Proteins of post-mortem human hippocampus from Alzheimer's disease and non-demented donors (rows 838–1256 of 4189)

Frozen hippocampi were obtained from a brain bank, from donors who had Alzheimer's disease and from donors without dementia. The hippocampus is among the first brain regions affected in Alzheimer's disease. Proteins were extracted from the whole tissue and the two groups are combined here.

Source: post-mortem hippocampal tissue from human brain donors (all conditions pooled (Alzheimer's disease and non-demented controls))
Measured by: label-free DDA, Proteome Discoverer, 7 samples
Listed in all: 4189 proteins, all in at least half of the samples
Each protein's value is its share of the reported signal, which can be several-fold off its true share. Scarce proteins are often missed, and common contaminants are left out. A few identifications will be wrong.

ATP-dependent (S)-NAD(P)H-hydrate dehydratase (NAXD): 120 ppm
Peroxisomal multifunctional enzyme type 2 (HSD17B4): 120 ppm
NADH dehydrogenase [ubiquinone] 1 alpha subcomplex subunit 5 (NDUFA5): 120 ppm
Catalase (CAT): 120 ppm
ATP synthase F(1) complex subunit delta, mitochondrial (ATP5F1D): 120 ppm
Lumican (LUM): 110 ppm
Histone H1.0 (H1-0): 110 ppm
Kinesin light chain 1 (KLC1): 110 ppm
Plastin-3 (PLS3): 110 ppm
Lon protease homolog, mitochondrial (LONP1): 110 ppm
Methylglutaconyl-CoA hydratase, mitochondrial (AUH): 110 ppm
Receptor-type tyrosine-protein phosphatase S (PTPRS): 110 ppm
Immunoglobulin lambda constant 2 (IGLC2): 110 ppm
Ras-related protein Rab-1A (RAB1A): 110 ppm
MAP7 domain-containing protein 1 (MAP7D1): 110 ppm
Dystonin (DST): 110 ppm
Poly(rC)-binding protein 2 (PCBP2): 110 ppm
GTPase KRas (KRAS): 110 ppm
Myotrophin (MTPN): 110 ppm
Calcyclin-binding protein (CACYBP): 110 ppm
Glutamate receptor 2 (GRIA2): 110 ppm
Acidic leucine-rich nuclear phosphoprotein 32 family member A (ANP32A): 110 ppm
Eukaryotic translation initiation factor 4B (EIF4B): 110 ppm
cGMP-dependent 3',5'-cyclic phosphodiesterase (PDE2A): 110 ppm
Endophilin-A3 (SH3GL3): 110 ppm
Cytochrome b-c1 complex subunit 6, mitochondrial (UQCRH): 110 ppm
Serine/threonine-protein kinase PAK 3 (PAK3): 110 ppm
Serine/threonine-protein phosphatase 5 (PPP5C): 110 ppm
Large ribosomal subunit protein uL11 (RPL12): 110 ppm
WD repeat-containing protein 47 (WDR47): 110 ppm
B-cell receptor-associated protein 31 (BCAP31): 110 ppm
Ras-related protein Rab-6A (RAB6A): 110 ppm
Peptidyl-prolyl cis-trans isomerase B (PPIB): 110 ppm
Protein phosphatase 1 regulatory subunit 1B (PPP1R1B): 110 ppm
Microtubule-associated protein 1 light chain 3 beta (MAP1LC3B): 110 ppm
Thioredoxin-like protein 1 (TXNL1): 110 ppm
Serine/arginine-rich splicing factor 1 (SRSF1): 110 ppm
NAD(P)H-hydrate epimerase (NAXE): 110 ppm
Isoleucine--tRNA ligase, mitochondrial (IARS2): 110 ppm
Serine/arginine-rich splicing factor 3 (SRSF3): 110 ppm
Probable ATP-dependent RNA helicase DDX17 (DDX17): 110 ppm
Golgi-associated plant pathogenesis-related protein 1 (GLIPR2): 110 ppm
Apoptosis-inducing factor 1, mitochondrial (AIFM1): 110 ppm
Leucine-rich repeat-containing protein 59 (LRRC59): 110 ppm
Plasma membrane calcium-transporting ATPase 3 (ATP2B3): 110 ppm
N-terminal EF-hand calcium-binding protein 2 (NECAB2): 110 ppm
Anillin (ANLN): 110 ppm
Intersectin-1 (ITSN1): 110 ppm
NAD kinase 2, mitochondrial (NADK2): 110 ppm
S-adenosylmethionine synthase isoform type-2 (MAT2A): 110 ppm
ATP-dependent RNA helicase A (DHX9): 110 ppm
Ran-specific GTPase-activating protein (RANBP1): 110 ppm
Capping protein, Arp2/3 and myosin-I linker protein 2 (CARMIL2): 110 ppm
Mannose-6-phosphate isomerase (MPI): 110 ppm
UBX domain-containing protein 6 (UBXN6): 110 ppm
Microtubule-associated serine/threonine-protein kinase 4 (MAST4): 110 ppm
Asparagine--tRNA ligase, cytoplasmic (NARS1): 110 ppm
Syntaxin-7 (STX7): 110 ppm
Heterogeneous nuclear ribonucleoprotein L (HNRNPL): 110 ppm
Contactin-associated protein-like 2 (CNTNAP2): 110 ppm
Calponin-3 (CNN3): 100 ppm
Thymosin beta-4 (TMSB4X): 100 ppm
Methionine--tRNA ligase, mitochondrial (MARS2): 100 ppm
Plexin-B1 (PLXNB1): 100 ppm
Plasmolipin (PLLP): 100 ppm
Small VCP/p97-interacting protein (SVIP): 100 ppm
Myosin light polypeptide 6 (MYL6): 100 ppm
Heterogeneous nuclear ribonucleoprotein H (HNRNPH1): 100 ppm
Epsin-1 (EPN1): 100 ppm
MICOS complex subunit MIC26 (APOO): 100 ppm
Endoplasmic reticulum resident protein 29 (ERP29): 100 ppm
NADH dehydrogenase [ubiquinone] 1 beta subcomplex subunit 3 (NDUFB3): 100 ppm
ATPase inhibitor, mitochondrial (ATP5IF1): 100 ppm
Cytoplasmic dynein 1 light intermediate chain 1 (DYNC1LI1): 100 ppm
Eukaryotic translation initiation factor 5A-1 (EIF5A): 100 ppm
cAMP-dependent protein kinase type II-alpha regulatory subunit (PRKAR2A): 100 ppm
Complement component 1 Q subcomponent-binding protein, mitochondrial (C1QBP): 100 ppm
UV excision repair protein RAD23 homolog B (RAD23B): 100 ppm
Sodium channel protein type 2 subunit alpha (SCN2A): 100 ppm
Ras-related protein Rab-10 (RAB10): 100 ppm
Epidermal growth factor receptor substrate 15-like 1 (EPS15L1): 100 ppm
UDP-N-acetylglucosamine--peptide N-acetylglucosaminyltransferase 110 kDa subunit (OGT): 100 ppm
Amyloid-beta precursor protein (APP): 100 ppm
Aflatoxin B1 aldehyde reductase member 2 (AKR7A2): 100 ppm
Dystrobrevin alpha (DTNA): 100 ppm
Rab3 GTPase-activating protein non-catalytic subunit (RAB3GAP2): 100 ppm
Early endosome antigen 1 (EEA1): 100 ppm
Copper transport protein ATOX1 (ATOX1): 100 ppm
Glutathione peroxidase 1 (GPX1): 100 ppm
Tubulin alpha-8 chain (TUBA8): 100 ppm
Ubiquitin-conjugating enzyme E2 D3 (UBE2D3): 100 ppm
Calpain small subunit 1 (CAPNS1): 100 ppm
Nuclear mitotic apparatus protein 1 (NUMA1): 100 ppm
ProSAAS (PCSK1N): 100 ppm
Protein tweety homolog 1 (TTYH1): 100 ppm
Serine--tRNA ligase, cytoplasmic (SARS1): 100 ppm
DnaJ homolog subfamily C member 5 (DNAJC5): 100 ppm
Small ribosomal subunit protein uS5 (RPS2): 99 ppm
Plexin-A1 (PLXNA1): 98 ppm
14 kDa phosphohistidine phosphatase (PHPT1): 98 ppm
(E3-independent) E2 ubiquitin-conjugating enzyme (UBE2O): 98 ppm
Serine/threonine-protein phosphatase 2A 56 kDa regulatory subunit delta isoform (PPP2R5D): 98 ppm
Microtubule cross-linking factor 3 (MTCL3): 98 ppm
Protein SGT1 homolog (SUGT1): 97 ppm
Phosphofurin acidic cluster sorting protein 1 (PACS1): 97 ppm
Glycerol-3-phosphate dehydrogenase [NAD(+)], cytoplasmic (GPD1): 97 ppm
Aquaporin-1 (AQP1): 97 ppm
Ras-related protein Rab-3C (RAB3C): 97 ppm
Prolyl endopeptidase-like (PREPL): 97 ppm
Tyrosine-protein kinase Fyn (FYN): 97 ppm
Actin-related protein 2/3 complex subunit 3 (ARPC3): 97 ppm
Ras-related protein Rab-8B (RAB8B): 97 ppm
Importin-5 (IPO5): 97 ppm
Myelin P2 protein (PMP2): 97 ppm
Abl interactor 2 (ABI2): 97 ppm
DNA repair nuclease/redox regulator APEX1 (APEX1): 97 ppm
Small glutamine-rich tetratricopeptide repeat-containing protein alpha (SGTA): 97 ppm
Mitochondrial inner membrane m-AAA protease component AFG3L2 (AFG3L2): 97 ppm
IQ motif and SEC7 domain-containing protein 2 (IQSEC2): 96 ppm
Claudin-11 (CLDN11): 96 ppm
26S proteasome non-ATPase regulatory subunit 1 (PSMD1): 96 ppm
Protein O-GlcNAcase (OGA): 95 ppm
Kinesin-like protein KIF2A (KIF2A): 95 ppm
Fibrillin-1 (FBN1): 95 ppm
Phosphoglycerate mutase 2 (PGAM2): 95 ppm
Protein S100-A13 (S100A13): 95 ppm
Active breakpoint cluster region-related protein (ABR): 95 ppm
Synaptic vesicle membrane protein VAT-1 homolog-like (VAT1L): 95 ppm
Peptidyl-prolyl cis-trans isomerase F, mitochondrial (PPIF): 95 ppm
Poly [ADP-ribose] polymerase 1 (PARP1): 95 ppm
Serine-threonine kinase receptor-associated protein (STRAP): 95 ppm
ADP-ribosylation factor 3 (ARF3): 95 ppm
Large ribosomal subunit protein eL13 (RPL13): 94 ppm
BTB/POZ domain-containing protein KCTD12 (KCTD12): 94 ppm
Calpastatin (CAST): 94 ppm
Phenylalanine--tRNA ligase alpha subunit (FARSA): 94 ppm
Synaptotagmin-7 (SYT7): 94 ppm
Acid ceramidase (ASAH1): 94 ppm
Amine oxidase [flavin-containing] A (MAOA): 94 ppm
Actin-binding LIM protein 2 (ABLIM2): 93 ppm
Nuclear transport factor 2 (NUTF2): 93 ppm
Adapter SH3BGRL (SH3BGRL): 93 ppm
Dual specificity mitogen-activated protein kinase kinase 4 (MAP2K4): 93 ppm
Disks large homolog 3 (DLG3): 93 ppm
X-ray repair cross-complementing protein 5 (XRCC5): 93 ppm
Adenosine 5'-monophosphoramidase HINT3 (HINT3): 93 ppm
Target of Myb1 membrane trafficking protein (TOM1): 93 ppm
Aspartate--tRNA ligase, cytoplasmic (DARS1): 93 ppm
Xaa-Pro aminopeptidase 1 (XPNPEP1): 92 ppm
Calmodulin-regulated spectrin-associated protein 3 (CAMSAP3): 92 ppm
ADP-ribosylation factor-like protein 8B (ARL8B): 92 ppm
Gephyrin (GPHN): 92 ppm
Elongation factor 1-beta (EEF1B2): 92 ppm
Phospholipid hydroperoxide glutathione peroxidase GPX4 (GPX4): 92 ppm
Dynein light chain 1, cytoplasmic (DYNLL1): 92 ppm
Large ribosomal subunit protein eL18 (RPL18): 91 ppm
Pyruvate dehydrogenase protein X component, mitochondrial (PDHX): 91 ppm
Tyrosine--tRNA ligase, cytoplasmic (YARS1): 91 ppm
Propionyl-CoA carboxylase beta chain, mitochondrial (PCCB): 91 ppm
Neuronal pentraxin receptor (NPTXR): 91 ppm
Serine/threonine-protein phosphatase 2A activator (PTPA): 90 ppm
cAMP-regulated phosphoprotein 19 (ARPP19): 90 ppm
Nicotinate-nucleotide pyrophosphorylase [carboxylating] (QPRT): 90 ppm
Calcineurin subunit B type 1 (PPP3R1): 90 ppm
Microtubule-associated protein 1S (MAP1S): 90 ppm
NADH dehydrogenase [ubiquinone] iron-sulfur protein 8, mitochondrial (NDUFS8): 90 ppm
Regulating synaptic membrane exocytosis protein 1 (RIMS1): 90 ppm
Biglycan (BGN): 89 ppm
Elongation factor 1-delta (EEF1D): 89 ppm
Guanine nucleotide-binding protein G(z) subunit alpha (GNAZ): 89 ppm
Aldo-keto reductase family 1 member C3 (AKR1C3): 89 ppm
D-glutamate cyclase, mitochondrial (DGLUCY): 89 ppm
Cytoplasmic dynein 1 intermediate chain 2 (DYNC1I2): 89 ppm
Neutral cholesterol ester hydrolase 1 (NCEH1): 89 ppm
Nuclear ubiquitous casein and cyclin-dependent kinase substrate 1 (NUCKS1): 88 ppm
Phosphatidylinositol 5-phosphate 4-kinase type-2 beta (PIP4K2B): 88 ppm
Caldesmon (CALD1): 88 ppm
Small glutamine-rich tetratricopeptide repeat-containing protein beta (SGTB): 88 ppm
Integrin beta-1 (ITGB1): 88 ppm
Immunoglobulin heavy constant gamma 3 (IGHG3): 88 ppm
Acylamino-acid-releasing enzyme (APEH): 88 ppm
ADP-ribosylation factor GTPase-activating protein 1 (ARFGAP1): 87 ppm
Beta-arrestin-1 (ARRB1): 87 ppm
26S proteasome regulatory subunit 4 (PSMC1): 87 ppm
Erlin-2 (ERLIN2): 87 ppm
Methylcrotonoyl-CoA carboxylase beta chain, mitochondrial (MCCC2): 87 ppm
C-terminal-binding protein 1 (CTBP1): 87 ppm
Actin-related protein 2/3 complex subunit 5 (ARPC5): 86 ppm
COP9 signalosome complex subunit 4 (COPS4): 86 ppm
Valine--tRNA ligase (VARS1): 86 ppm
OCIA domain-containing protein 1 (OCIAD1): 86 ppm
Numb-like protein (NUMBL): 85 ppm
NADH dehydrogenase [ubiquinone] 1 beta subcomplex subunit 7 (NDUFB7): 85 ppm
Galectin-3 (LGALS3): 85 ppm
AP-1 complex subunit beta-1 (AP1B1): 85 ppm
Uncharacterized protein C1orf198 (C1orf198): 84 ppm
APC membrane recruitment protein 2 (AMER2): 84 ppm
Transgelin (TAGLN): 83 ppm
Rap1 GTPase-activating protein 1 (RAP1GAP): 83 ppm
General vesicular transport factor p115 (USO1): 83 ppm
Unconventional myosin-Id (MYO1D): 83 ppm
Serine/threonine-protein phosphatase PP1-alpha catalytic subunit (PPP1CA): 83 ppm
2-oxoglutarate dehydrogenase-like, mitochondrial (OGDHL): 83 ppm
Heat shock protein beta-8 (HSPB8): 83 ppm
Tubulointerstitial nephritis antigen-like (TINAGL1): 83 ppm
DNA-dependent protein kinase catalytic subunit (PRKDC): 82 ppm
Calcium/calmodulin-dependent protein kinase kinase 1 (CAMKK1): 82 ppm
Hydroxysteroid dehydrogenase-like protein 2 (HSDL2): 82 ppm
Catechol O-methyltransferase (COMT): 82 ppm
ATPase family AAA domain-containing protein 3A (ATAD3A): 82 ppm
Ubiquitin-conjugating enzyme E2 L3 (UBE2L3): 82 ppm
NADH dehydrogenase [ubiquinone] 1 alpha subcomplex subunit 6 (NDUFA6): 82 ppm
Collagen alpha-1(VI) chain (COL6A1): 81 ppm
Serine/threonine-protein kinase PAK 2 (PAK2): 81 ppm
Major prion protein (PRNP): 81 ppm
Ferrochelatase, mitochondrial (FECH): 81 ppm
Gamma-aminobutyric acid receptor-associated protein-like 2 (GABARAPL2): 80 ppm
Secretory carrier-associated membrane protein 5 (SCAMP5): 80 ppm
Large ribosomal subunit protein uL2 (RPL8): 80 ppm
NADH dehydrogenase [ubiquinone] iron-sulfur protein 7, mitochondrial (NDUFS7): 80 ppm
Lambda-crystallin homolog (CRYL1): 80 ppm
Small ribosomal subunit protein uS15 (RPS13): 80 ppm
28 kDa heat- and acid-stable phosphoprotein (PDAP1): 80 ppm
Protein kinase C epsilon type (PRKCE): 80 ppm
1-phosphatidylinositol 4,5-bisphosphate phosphodiesterase delta-1 (PLCD1): 80 ppm
Ethanolamine-phosphate cytidylyltransferase (PCYT2): 80 ppm
Transthyretin (TTR): 80 ppm
Low molecular weight phosphotyrosine protein phosphatase (ACP1): 80 ppm
Solute carrier family 12 member 5 (SLC12A5): 80 ppm
Dual specificity protein phosphatase 3 (DUSP3): 80 ppm
GRIP1-associated protein 1 (GRIPAP1): 79 ppm
Sodium-dependent neutral amino acid transporter SLC6A17 (SLC6A17): 79 ppm
Glutamate--cysteine ligase catalytic subunit (GCLC): 79 ppm
Actin-related protein 2/3 complex subunit 5-like protein (ARPC5L): 79 ppm
Large ribosomal subunit protein uL1 (RPL10A): 79 ppm
Alpha-1-acid glycoprotein 1 (ORM1): 79 ppm
Protein disulfide-isomerase A4 (PDIA4): 79 ppm
Platelet-activating factor acetylhydrolase IB subunit alpha2 (PAFAH1B2): 79 ppm
Syntaphilin (SNPH): 78 ppm
CD99 antigen-like protein 2 (CD99L2): 78 ppm
Neurocalcin-delta (NCALD): 78 ppm
Glucose-6-phosphate 1-dehydrogenase (G6PD): 78 ppm
WW domain-binding protein 2 (WBP2): 78 ppm
Syntaxin-binding protein 5 (STXBP5): 78 ppm
Glycerol-3-phosphate dehydrogenase 1-like protein (GPD1L): 78 ppm
Parathymosin (PTMS): 78 ppm
Serine/arginine-rich splicing factor 7 (SRSF7): 78 ppm
Alpha-ketoglutarate dehydrogenase component 4 (KGD4): 78 ppm
Transcription factor A, mitochondrial (TFAM): 77 ppm
NEDD8-conjugating enzyme Ubc12 (UBE2M): 77 ppm
Neurogranin (NRGN): 77 ppm
RNA-binding motif protein, X chromosome (RBMX): 77 ppm
Staphylococcal nuclease domain-containing protein 1 (SND1): 77 ppm
Sorting nexin-3 (SNX3): 77 ppm
Arf-GAP with GTPase, ANK repeat and PH domain-containing protein 2 (AGAP2): 77 ppm
Serpin B6 (SERPINB6): 77 ppm
Gamma-glutamylcyclotransferase (GGCT): 77 ppm
Spectrin beta chain, non-erythrocytic 4 (SPTBN4): 77 ppm
Histone H2A type 2-B (H2AC21): 77 ppm
L-xylulose reductase (DCXR): 77 ppm
Hepatocyte growth factor-regulated tyrosine kinase substrate (HGS): 76 ppm
LanC-like protein 2 (LANCL2): 76 ppm
Methyl-CpG-binding protein 2 (MECP2): 76 ppm
DnaJ homolog subfamily A member 1 (DNAJA1): 76 ppm
Proteasome subunit alpha type-7 (PSMA7): 76 ppm
Carnitine O-acetyltransferase (CRAT): 76 ppm
Multiple PDZ domain protein (MPDZ): 76 ppm
Small ribosomal subunit protein eS4, X isoform (RPS4X): 76 ppm
Histone H1.5 (H1-5): 76 ppm
Large ribosomal subunit protein uL18 (RPL5): 76 ppm
Heme oxygenase 2 (HMOX2): 76 ppm
Ephrin type-A receptor 4 (EPHA4): 75 ppm
Contactin-2 (CNTN2): 75 ppm
Sorting nexin-1 (SNX1): 75 ppm
NADH dehydrogenase [ubiquinone] 1 beta subcomplex subunit 8, mitochondrial (NDUFB8): 75 ppm
TOM1-like protein 2 (TOM1L2): 75 ppm
Phosphatase and actin regulator 1 (PHACTR1): 75 ppm
Coiled-coil domain-containing protein 6 (CCDC6): 75 ppm
Huntingtin-interacting protein 1-related protein (HIP1R): 75 ppm
Collagen alpha-1(XVIII) chain (COL18A1): 74 ppm
Band 3 anion transport protein (SLC4A1): 74 ppm
La-related protein 1 (LARP1): 74 ppm
Calretinin (CALB2): 74 ppm
Large ribosomal subunit protein uL23 (RPL23A): 74 ppm
Small ribosomal subunit protein uS11 (RPS14): 74 ppm
NHP2-like protein 1 (SNU13): 74 ppm
Calpain-2 catalytic subunit (CAPN2): 74 ppm
Thimet oligopeptidase (THOP1): 74 ppm
SH3 domain-binding glutamic acid-rich-like protein 3 (SH3BGRL3): 74 ppm
Phosphatidate cytidylyltransferase 2 (CDS2): 73 ppm
Huntingtin (HTT): 73 ppm
RasGAP-activating-like protein 1 (RASAL1): 73 ppm
Thiol S-methyltransferase TMT1A (TMT1A): 73 ppm
Plexin-A4 (PLXNA4): 73 ppm
Fibronectin (FN1): 73 ppm
26S proteasome regulatory subunit 10B (PSMC6): 73 ppm
Protein phosphatase 1A (PPM1A): 73 ppm
Glutathione S-transferase theta-1 (GSTT1): 73 ppm
Kinesin-1 heavy chain (KIF5B): 73 ppm
Sorbin and SH3 domain-containing protein 2 (SORBS2): 73 ppm
Glycogen synthase kinase-3 alpha (GSK3A): 73 ppm
Ribosyldihydronicotinamide dehydrogenase [quinone] (NQO2): 73 ppm
Protein TFG (TFG): 73 ppm
Single-stranded DNA-binding protein, mitochondrial (SSBP1): 72 ppm
Homer protein homolog 1 (HOMER1): 72 ppm
NADPH:adrenodoxin oxidoreductase, mitochondrial (FDXR): 72 ppm
Actin-related protein 2/3 complex subunit 2 (ARPC2): 72 ppm
Hepatoma-derived growth factor (HDGF): 72 ppm
Endoplasmic reticulum junction formation protein lunapark (LNPK): 72 ppm
Phospholipid transfer protein C2CD2L (C2CD2L): 72 ppm
Serine/threonine-protein kinase MRCK beta (CDC42BPB): 72 ppm
Ornithine aminotransferase, mitochondrial (OAT): 72 ppm
Serine/threonine-protein phosphatase 2A 55 kDa regulatory subunit B alpha isoform (PPP2R2A): 72 ppm
Long-chain-fatty-acid--CoA ligase 6 (ACSL6): 72 ppm
Dynactin subunit 4 (DCTN4): 72 ppm
Protein S100-B (S100B): 72 ppm
Kinectin (KTN1): 72 ppm
V-type proton ATPase 16 kDa proteolipid subunit c (ATP6V0C): 72 ppm
Charged multivesicular body protein 4b (CHMP4B): 72 ppm
Tumor protein D54 (TPD52L2): 72 ppm
Immunoglobulin heavy constant gamma 2 (IGHG2): 72 ppm
Alpha-actinin-2 (ACTN2): 71 ppm
Vacuolar protein sorting-associated protein 53 homolog (VPS53): 71 ppm
Solute carrier family 12 member 2 (SLC12A2): 71 ppm
Rho guanine nucleotide exchange factor 7 (ARHGEF7): 71 ppm
Transgelin-2 (TAGLN2): 71 ppm
Rap guanine nucleotide exchange factor 2 (RAPGEF2): 71 ppm
PDZ and LIM domain protein 5 (PDLIM5): 71 ppm
Heat shock protein 75 kDa, mitochondrial (TRAP1): 71 ppm
Protein phosphatase methylesterase 1 (PPME1): 71 ppm
Centrosomal protein of 170 kDa (CEP170): 71 ppm
Immunity-related GTPase family Q protein (IRGQ): 71 ppm
Glycogen debranching enzyme (AGL): 71 ppm
Eukaryotic translation initiation factor 4 gamma 1 (EIF4G1): 71 ppm
Histone H2A.V (H2AZ2): 71 ppm
BTB/POZ domain-containing protein KCTD16 (KCTD16): 70 ppm
Nectin-1 (NECTIN1): 70 ppm
PC4 and SFRS1-interacting protein (PSIP1): 70 ppm
Very long-chain specific acyl-CoA dehydrogenase, mitochondrial (ACADVL): 70 ppm
Peripheral plasma membrane protein CASK (CASK): 70 ppm
ATPase GET3 (GET3): 70 ppm
Transcription intermediary factor 1-beta (TRIM28): 70 ppm
Coronin-2B (CORO2B): 69 ppm
NADH dehydrogenase [ubiquinone] 1 beta subcomplex subunit 6 (NDUFB6): 69 ppm
Far upstream element-binding protein 1 (FUBP1): 69 ppm
Glycogenin-1 (GYG1): 69 ppm
Copine-5 (CPNE5): 69 ppm
NAD-dependent malic enzyme, mitochondrial (ME2): 69 ppm
Farnesyl pyrophosphate synthase (FDPS): 69 ppm
Heterogeneous nuclear ribonucleoprotein U-like protein 2 (HNRNPUL2): 69 ppm
F-actin-capping protein subunit alpha-1 (CAPZA1): 69 ppm
COP9 signalosome complex subunit 2 (COPS2): 69 ppm
Cytochrome c oxidase subunit 7A2-like, mitochondrial (COX7A2L): 69 ppm
Liprin-alpha-2 (PPFIA2): 68 ppm
Thiosulfate sulfurtransferase (TST): 68 ppm
Adapter molecule crk (CRK): 68 ppm
Spliceosome RNA helicase DDX39B (DDX39B): 68 ppm
Neutrophil defensin 1 (DEFA1): 68 ppm
Phosphatidylinositol 4-phosphate 5-kinase type-1 gamma (PIP5K1C): 68 ppm
Tyrosine-protein phosphatase non-receptor type 23 (PTPN23): 67 ppm
ATP synthase F(1) complex subunit epsilon, mitochondrial (ATP5F1E): 67 ppm
Coronin-1B (CORO1B): 67 ppm
Exportin-2 (CSE1L): 67 ppm
Dehydrogenase/reductase SDR family member 6 (BDH2): 67 ppm
Large ribosomal subunit protein uL22 (RPL17): 66 ppm
Dual specificity mitogen-activated protein kinase kinase 2 (MAP2K2): 66 ppm
Cold shock domain-containing protein E1 (CSDE1): 66 ppm
Protein phosphatase 1E (PPM1E): 66 ppm
Kinesin-like protein KIF1A (KIF1A): 66 ppm
Caytaxin (ATCAY): 66 ppm
Serine/threonine-protein phosphatase PP1-beta catalytic subunit (PPP1CB): 65 ppm
Ribose-phosphate pyrophosphokinase 1 (PRPS1): 65 ppm
Toll-interacting protein (TOLLIP): 65 ppm
Calcium/calmodulin-dependent protein kinase type 1D (CAMK1D): 65 ppm
Methionine--tRNA ligase, cytoplasmic (MARS1): 65 ppm
Ras-related protein Rap-1A (RAP1A): 65 ppm
Proteasome subunit beta type-2 (PSMB2): 65 ppm
Copine-3 (CPNE3): 65 ppm
Hemopexin (HPX): 64 ppm
Oxaloacetate tautomerase FAHD2A, mitochondrial (FAHD2A): 64 ppm
Interferon-inducible double-stranded RNA-dependent protein kinase activator A (PRKRA): 64 ppm
Glycogen synthase kinase-3 beta (GSK3B): 64 ppm
Vacuolar protein sorting-associated protein VTA1 homolog (VTA1): 64 ppm
Elongin-B (ELOB): 64 ppm
Ketosamine-3-kinase (FN3KRP): 64 ppm
Phosphatidylinositol transfer protein beta isoform (PITPNB): 64 ppm
Cytochrome c oxidase subunit 7A2, mitochondrial (COX7A2): 64 ppm
D-dopachrome decarboxylase (DDT): 64 ppm
Arf-GAP with GTPase, ANK repeat and PH domain-containing protein 3 (AGAP3): 64 ppm
Stomatin (STOM): 64 ppm
Argininosuccinate synthase (ASS1): 64 ppm
NCK-interacting protein with SH3 domain (NCKIPSD): 64 ppm
Ubiquilin-1 (UBQLN1): 63 ppm
KH domain-containing RNA-binding protein QKI (QKI): 63 ppm
Small ribosomal subunit protein uS17 (RPS11): 63 ppm
Vesicle-trafficking protein SEC22b (SEC22B): 63 ppm
Small ribosomal subunit protein uS13 (RPS18): 63 ppm
Ras-related protein Rap-2b (RAP2B): 63 ppm
Secretory carrier-associated membrane protein 1 (SCAMP1): 63 ppm
Hydroxyacyl-coenzyme A dehydrogenase, mitochondrial (HADH): 63 ppm
Protein LYRIC (MTDH): 63 ppm
AMP deaminase 2 (AMPD2): 63 ppm
Heterogeneous nuclear ribonucleoprotein D-like (HNRNPDL): 63 ppm
Lamina-associated polypeptide 2, isoforms beta/gamma (TMPO): 63 ppm
Endophilin-A2 (SH3GL1): 63 ppm
Serine hydroxymethyltransferase, mitochondrial (SHMT2): 62 ppm
Delta(3,5)-Delta(2,4)-dienoyl-CoA isomerase, mitochondrial (ECH1): 62 ppm
Serine/threonine-protein kinase MARK2 (MARK2): 62 ppm
TBC1 domain family member 10B (TBC1D10B): 62 ppm
Metallothionein-2 (MT2A): 62 ppm
Ceruloplasmin (CP): 62 ppm
NADH dehydrogenase [ubiquinone] iron-sulfur protein 5 (NDUFS5): 62 ppm
Disintegrin and metalloproteinase domain-containing protein 22 (ADAM22): 62 ppm
Transmembrane protein 126A (TMEM126A): 61 ppm
Ryanodine receptor 2 (RYR2): 61 ppm
Voltage-dependent calcium channel gamma-8 subunit (CACNG8): 61 ppm
Myeloid leukemia factor 2 (MLF2): 61 ppm
Sorting nexin-2 (SNX2): 61 ppm
Regulator of G-protein signaling 7 (RGS7): 61 ppm